LBH domain containing 2 (Lbhd2) in Mus musculus [G3UW55]

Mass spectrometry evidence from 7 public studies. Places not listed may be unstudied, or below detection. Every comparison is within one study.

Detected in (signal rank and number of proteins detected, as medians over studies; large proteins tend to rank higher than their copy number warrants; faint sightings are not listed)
- hypothalamus: no. 690 of 6300 (3 studies, 450 to 1800)
- olfactory bulb: no. 2300 of 3600 (1 study)
- hippocampus: no. 4000 of 6800 (1 study)
- brain: no. 4800 of 7500 (2 studies, 3900 to 5800)